# TG 16:0_18:0_18:1

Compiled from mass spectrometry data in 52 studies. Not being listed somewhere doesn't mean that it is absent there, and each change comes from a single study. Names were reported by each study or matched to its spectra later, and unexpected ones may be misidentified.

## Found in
liver (Mus musculus); 5 studies
blood plasma (Homo sapiens); 3 studies
blood plasma (Mus musculus); 3 studies
blood serum (Homo sapiens); 2 studies
left ventricle (Homo sapiens); 2 studies
MIA PaCa-2 cells (Homo sapiens); 2 studies
brain (Mus musculus); 2 studies
ear skin (Mus musculus); 2 studies
heart (Mus musculus); 2 studies
blood serum (Mus musculus); 2 studies
basal ganglia (Mus musculus); 2 studies
cerebellum (Mus musculus); 2 studies
cerebral cortex (Mus musculus); 2 studies
hippocampus (Mus musculus); 2 studies
hypothalamus (Mus musculus); 2 studies
medulla (Mus musculus); 2 studies
midbrain (Mus musculus); 2 studies
olfactory bulb (Mus musculus); 2 studies
pons (Mus musculus); 2 studies
thalamus (Mus musculus); 2 studies
right ventricle (Ovis aries); 2 studies
aerial parts (Arabidopsis thaliana); 1 study
whole organism (Caenorhabditis elegans); 1 study
Abram cells (Canis lupus familiaris); 1 study
Angus cells (Canis lupus familiaris); 1 study
Bliley cells (Canis lupus familiaris); 1 study
C2 cells (Canis lupus familiaris); 1 study
CML10C2 cells (Canis lupus familiaris); 1 study
CML6M cells (Canis lupus familiaris); 1 study
CMT12 cells (Canis lupus familiaris); 1 study
CMT27 cells (Canis lupus familiaris); 1 study
CTAC cells (Canis lupus familiaris); 1 study
D17 cells (Canis lupus familiaris); 1 study
DH82 cells (Canis lupus familiaris); 1 study
Den-HSA cells (Canis lupus familiaris); 1 study
Gracie cells (Canis lupus familiaris); 1 study
HMPOS cells (Canis lupus familiaris); 1 study
Jones cells (Canis lupus familiaris); 1 study
McKinley cells (Canis lupus familiaris); 1 study
Moresco cells (Canis lupus familiaris); 1 study
Nike cells (Canis lupus familiaris); 1 study
OSA8 cells (Canis lupus familiaris); 1 study
PARKS cells (Canis lupus familiaris); 1 study
STSA-1 cells (Canis lupus familiaris); 1 study
Tyler1 cells (Canis lupus familiaris); 1 study
Tyler2 cells (Canis lupus familiaris); 1 study
Yamane cells (Canis lupus familiaris); 1 study
skeletal muscle (Danio rerio); 1 study
head (Drosophila melanogaster); 1 study
whole body (Haemonchus contortus); 1 study
HEK293 cells (Homo sapiens); 1 study
dried blood spots (Homo sapiens); 1 study
dedifferentiated liposarcoma cells (Homo sapiens); 1 study
CD4+ T cells (Homo sapiens); 1 study
jejunum lumen (Homo sapiens); 1 study
bone (Homo sapiens); 1 study
superior frontal grey matter (Homo sapiens); 1 study
superior frontal white matter (Homo sapiens); 1 study
superior parietal grey matter (Homo sapiens); 1 study
superior parietal white matter (Homo sapiens); 1 study
A375 cells (Homo sapiens); 1 study
HCT116 spheroids (Homo sapiens); 1 study
HT-29 spheroids (Homo sapiens); 1 study
U2OS cells (Homo sapiens); 1 study
PANC-1 cells (Homo sapiens); 1 study
Hep3B cells (Homo sapiens); 1 study
white adipose tissue (Homo sapiens); 1 study
C2C12 cells (Mus musculus); 1 study
adrenal gland (Mus musculus); 1 study
brown adipose tissue (Mus musculus); 1 study
eye (Mus musculus); 1 study
kidney (Mus musculus); 1 study
skeletal muscle (Mus musculus); 1 study
small intestine (Mus musculus); 1 study
testis (Mus musculus); 1 study
white adipose tissue (Mus musculus); 1 study
gastroesophageal junction (Mus musculus); 1 study
retina (Mus musculus); 1 study
lung (Mus musculus); 1 study
lung (Mus musculus with Mycobacterium tuberculosis); 1 study
adipose tissue (Mus musculus); 1 study
inguinal adipose tissue (Mus musculus); 1 study
perigonadal adipose tissue (Mus musculus); 1 study
bone marrow myeloid cells (Mus musculus); 1 study
liver tumor (Mus musculus); 1 study
CD8+ T cells (Mus musculus); 1 study
perigonadal white adipose tissue (Mus musculus); 1 study
aerial parts (Oryza sativa); 1 study
blood plasma (Rattus norvegicus); 1 study
aerial parts (Solanum melongena); 1 study

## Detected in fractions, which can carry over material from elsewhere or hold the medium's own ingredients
culture medium (Homo sapiens); 1 study
endothelial cells, extracellular vesicles (Mus musculus); 1 study
heart, mitochondria (Mus musculus); 1 study
culture medium (Mus musculus); 1 study
skeletal muscle, mitochondria (Mus musculus); 1 study
blood plasma, lipoprotein fractions (Mus musculus); 1 study

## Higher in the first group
diabetic kidney disease vs healthy control [blood plasma of adult human donors]: 1.6-fold (n=15)
diabetes vs non-diabetic controls [serum from older men]: 2.2-fold (n=5)
high-fat diet vs chow diet, both with plain water [serum of adult male C57BL/6 mice]: 2.7-fold (n=11)
phosphoethanolamine (5 days) vs control medium [activated OT-I CD8+ T cells from mice expanded in culture]: 1.6-fold (n=5)
hepatocyte-conditioned medium vs fresh medium [culture medium (glucose-free DMEM with 10 mM fructose and 10% dialyzed FBS) conditioned by primary hepatocytes from C57BL/6 mice vs fresh culture medium (glucose-free DMEM with 10 mM fructose and 10% dialyzed FBS) with no cells]: 2.4-fold (n=3)
diabetes vs non-diabetic controls [dried blood spots from older men]: 3.9-fold (n=5)
PFOA vs vehicle [liver of male humanized PPARa mice]: 4.5-fold (n=5)
dimerizer (8 h) vs untreated [human U2OS osteosarcoma cells expressing Dmr-PERK]: 1.6-fold (n=3)
dimerizer (24 h) vs untreated [human U2OS osteosarcoma cells expressing Dmr-PERK]: 2.9-fold (n=3)

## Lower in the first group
swim training (4 weeks) vs non-swimming [blood plasma of adult male FVB/N mice]: 1.8-fold (n=6)
pansteatitis-affected vs healthy, in males [plasma of wild male Mozambique tilapia]: 2.3-fold (n=13)
whole-body Gclc knockout vs wild type, both tamoxifen-treated [serum of adult mice]: 7.3-fold (n=4)
Spade vs wild type at 10 weeks [ear skin of mice at 10 weeks of age]: 4.4-fold (n=3)
Fads2 knockout vs wild type [liver of 8-10 week old male C57BL/6J mice]: 2.1-fold (n=3)
12 weeks after Mycobacterium tuberculosis infection vs uninfected [lung of adult female BALB/c mice]: 1.6-fold (n=5)
day 12 vs day 2 of adulthood, control RNAi [whole Caenorhabditis elegans worms fed RNAi bacteria]: 1.9-fold (n=5)